**Mus musculus Limk2 LIM domain kinase 2**

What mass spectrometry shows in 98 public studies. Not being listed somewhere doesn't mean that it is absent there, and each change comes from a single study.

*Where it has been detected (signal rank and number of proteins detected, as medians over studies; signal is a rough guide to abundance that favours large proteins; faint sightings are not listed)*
MII oocytes	no. 1900 of 5200 (2 studies, 1600 to 2300)
ML-1 cells	no. 2300 of 7000 (1 study)
colon epithelial cells	no. 2300 of 7300 (2 studies, 1800 to 2900)
Paneth cells	no. 2000 of 4600 (1 study)
Paneth cells (Mus musculus with Salmonella enterica)	no. 2000 of 4600 (1 study)
intestinal organoids	no. 2300 of 5300 (2 studies, 2000 to 2500)
colon	no. 2900 of 8200 (4 studies, 2000 to 3500)
late 1-cell embryo	no. 2300 of 5200 (2 studies, 1400 to 3200)
late 2-cell embryo	no. 2300 of 5200 (2 studies, 1500 to 3100)
B cells	no. 2700 of 6800 (2 studies, 2000 to 3400)
mini-oocytes	no. 2600 of 6000 (1 study)
activated splenocytes	no. 2400 of 5000 (1 study)
MH22a cells	no. 2700 of 6300 (1 study)
primary neurons	no. 3500 of 9200 (1 study)
naive CD4+ T cells	no. 2400 of 4200 (2 studies, 1700 to 3000)
lymph node T cells	no. 3100 of 7000 (1 study)
blastocyst	no. 2700 of 5200 (2 studies, 2300 to 3100)
activated CD4+ T cells	no. 2700 of 4800 (1 study)
LLC cells	no. 2900 of 5500 (1 study)
bone marrow neutrophils	no. 2500 of 4100 (2 studies, 2400 to 2600)
CD8+ T cells	no. 3300 of 6800 (7 studies, 3000 to 4200)
large intestine	no. 3500 of 7300 (1 study)
jejunum	no. 3600 of 7600 (2 studies, 3500 to 3700)
colon epithelium (Mus musculus with Citrobacter rodentium)	no. 3300 of 6300 (1 study)
pancreatic cancer organoids	no. 2900 of 5100 (1 study)
Hoxb8-derived neutrophils	no. 2600 of 3900 (1 study)
full-grown oocytes	no. 2700 of 4200 (1 study)
T cells	no. 3400 of 6800 (2 studies, 3300 to 3500)
gastruloids	no. 3000 of 5000 (1 study)
spermatogonia	no. 3600 of 7300 (1 study)
intestinal epithelial cells	no. 3700 of 7300 (1 study)
gastric epithelial cells	no. 2900 of 4400 (1 study)
Ba/F3 cells	no. 3300 of 5700 (1 study)
NSC-34 cells	no. 3500 of 6300 (1 study)
spleen B cells	no. 3400 of 5900 (2 studies, 3300 to 3400)
lung neutrophils	no. 2900 of 4200 (1 study)
naive CD8+ T cells	no. 2900 of 4300 (1 study)
hepatoma cells	no. 4200 of 8600 (1 study)
B16 cells	no. 3400 of 5600 (1 study)
spleen	no. 4200 of 8600 (2 studies, 2500 to 5900)
lung	no. 3800 of 7000 (3 studies, 3300 to 5600)
colon (Mus musculus with Citrobacter rodentium)	no. 3200 of 4700 (1 study)
spermatocytes	no. 3900 of 7000 (1 study)
Hoxb8 progenitor cells	no. 3200 of 4800 (1 study)
cytotoxic T cells	no. 3800 of 6700 (4 studies, 3700 to 3900)
posterior presomitic mesoderm	no. 4000 of 7400 (1 study)
pancreas	no. 4000 of 7400 (2 studies, 3200 to 4800)
retina	no. 4000 of 7300 (1 study)
activated B cells	no. 4100 of 7800 (2 studies, 3900 to 4400)
Th2 cells	no. 4000 of 7200 (2 studies, 3900 to 4000)
anterior presomitic mesoderm	no. 4100 of 7500 (1 study)
round spermatids	no. 4000 of 7000 (1 study)
distal colon	no. 3700 of 6000 (1 study)
embryonic stem cells	no. 4200 of 7200 (4 studies, 990 to 4700)
liver	no. 4900 of 9600 (2 studies, 3300 to 6500)
proximal colon	no. 3800 of 5900 (1 study)
Th17 cells	no. 3900 of 6000 (1 study)
cortical neurons	no. 4200 of 6900 (1 study)
stomach	no. 4200 of 7100 (1 study)
IMG microglial cells	no. 4500 of 7700 (2 studies, 3800 to 5200)
forebrain	no. 4400 of 7600 (1 study)
somites	no. 4400 of 7500 (1 study)
blood myeloid cells	no. 4000 of 6000 (1 study)
CD4+ T cells	no. 4400 of 7100 (5 studies, 1800 to 4700)
head	no. 4000 of 5800 (1 study)
MutuDC cells	no. 4300 of 6400 (1 study)
hematopoietic progenitor cells	no. 4400 of 6600 (1 study)
blood progenitor cells	no. 4900 of 8300 (1 study)
N9 microglia	no. 4300 of 6300 (1 study)
pancreatic islets	no. 5100 of 8500 (2 studies, 5000 to 5100)
liver sinusoidal endothelial cells	no. 4500 of 6500 (1 study)
brain	no. 5500 of 9700 (2 studies, 5500 to 5600)
cortical astrocytes	no. 4600 of 6500 (1 study)
thymus	no. 5000 of 7900 (2 studies, 5000 to 5100)
podocytes	no. 4900 of 7400 (1 study)
visceral adipose tissue	no. 5400 of 8700 (1 study)
Hepa 1-6 cells	no. 5100 of 7800 (1 study)
subcutaneous adipose tissue	no. 5400 of 8700 (1 study)
brown adipose tissue	no. 5300 of 7900 (1 study)
embryonic fibroblasts	no. 5400 of 7900 (2 studies, 4700 to 6200)
hippocampus	no. 5700 of 8400 (1 study)
cerebral cortex	no. 6000 of 8600 (1 study)
glomeruli	no. 6500 of 9700 (1 study)
kidney	no. 7000 of 11000 (1 study)

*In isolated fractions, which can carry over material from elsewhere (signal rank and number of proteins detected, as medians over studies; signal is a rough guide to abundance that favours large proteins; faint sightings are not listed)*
embryonic stem cells, chromatin	no. 1100 of 7900 (1 study)

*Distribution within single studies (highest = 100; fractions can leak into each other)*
late 1-cell embryo 100, 4-cell embryo 98, MII oocytes 95, late 2-cell embryo 90, down to blastocyst 42

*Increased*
mouse embryonic fibroblasts and early iPSC colonies during reprogramming with Yamanaka factors | day 3 vs day 0 of reprogramming, wild-type | 2.5-fold (n=3)
mouse embryonic fibroblasts and early iPSC colonies during reprogramming with Yamanaka factors | day 3 vs day 0 of reprogramming, CYLD-deficient | 1.6-fold (n=3)
mouse embryonic stem cells (E14TG2a) differentiated towards epiblast-like cells | 72 h of epiblast-like cell induction vs untreated | 2-fold (n=4)
oocyte-like cells (mini-oocytes) induced in culture from mouse embryonic stem cells vs fully grown oocytes collected from ovaries of mice | 4F mini-oocytes (day 21) vs in vivo fully grown oocytes | 1.5-fold (n=3)

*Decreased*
CD19+ B cells sorted from lymph nodes of adult C57BL/6 mice | LPS and IL-4 (24 h) vs naive | 1.6-fold (n=3)
B cells purified from lymph nodes of adult C57BL/6 mice | anti-CD40 (40 h) vs naive | 2-fold (n=3)
B cells purified from lymph nodes of adult C57BL/6 mice | anti-IgM (40 h) vs naive | 2-fold (n=3)
B cells purified from lymph nodes of adult C57BL/6 mice | anti-IgM + anti-CD40 (40 h) vs naive | 1.8-fold (n=3)
B cells purified from lymph nodes of adult C57BL/6 mice | anti-IgM + anti-CD40 + IL-4 (40 h) vs naive | 1.7-fold (n=3)
B cells purified from lymph nodes of adult C57BL/6 mice | anti-IgM + IL-4 (40 h) vs naive | 1.7-fold (n=3)
membrane fraction of bone marrow cells from INR leukemic mice co-cultured with bone marrow endothelial cells | Compound 27 Elovl1 inhibitor (7 days) vs vehicle | 2-fold (n=3)
mouse embryonic fibroblasts and early iPSC colonies during reprogramming with Yamanaka factors | CYLD-deficient vs wild-type, day 4 of reprogramming | 1.5-fold (n=3)
mouse embryonic stem cell-derived gastruloids | 48 h vs 0 h | 1.6-fold (n=3)
mouse embryonic stem cell-derived gastruloids | 72 h vs 0 h | 1.7-fold (n=3)

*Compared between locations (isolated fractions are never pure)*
Mus musculus | Lgr5-high cells vs Lgr5-low cells | 1.9-fold higher (n=12)

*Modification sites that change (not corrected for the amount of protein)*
S293 phosphorylation (O54785): mouse Ba/F3 pro-B cells expressing JAK2 | JAK2 V617F vs wild-type JAK2, both untreated | 4.6-fold lower (n=4)
S293 phosphorylation (O54785): mouse Ba/F3 pro-B cells expressing JAK2 | EPO vs untreated, wild-type JAK2 | 4.6-fold lower (n=4)
S293 phosphorylation (O54785): mouse embryonic stem cells (E14TG2a) differentiated towards epiblast-like cells | 72 h of epiblast-like cell induction vs untreated | 4.2-fold higher (n=4)
S293 phosphorylation (O54785): Erk1-knockout, Erk2-null mouse embryonic stem cells expressing analogue-sensitive Erk2 Q103A and inducible cRAF-ErT2 | 4OHT induction of cRAF-ErT2 (2 h) vs non-induced, both with DMSO | 2.4-fold higher (n=3)
S293 phosphorylation (O54785): Erk1-knockout, Erk2-null mouse embryonic stem cells expressing analogue-sensitive Erk2 Q103A and inducible cRAF-ErT2 | 1-NM-PP1 vs DMSO pretreatment, both with 4OHT induction | 1.7-fold lower (n=3)
S298 phosphorylation (O54785): mouse Ba/F3 pro-B cells expressing JAK2 | JAK2 V617F vs wild-type JAK2, both untreated | 1.8-fold higher (n=4)
S298 phosphorylation (O54785): mouse Ba/F3 pro-B cells expressing JAK2 | EPO vs untreated, wild-type JAK2 | 3.5-fold higher (n=4)
S298 phosphorylation (O54785): mouse Ba/F3 pro-B cells expressing JAK2 | ruxolitinib and EPO vs EPO alone, wild-type JAK2 | 4.4-fold lower (n=4)
T278 phosphorylation (O54785): cultured hippocampal neurons from mouse embryos (DIV21) | high KCl (56 mM, 5 min) vs low KCl (5.6 mM, 5 min) | 1.3-fold lower (n=4)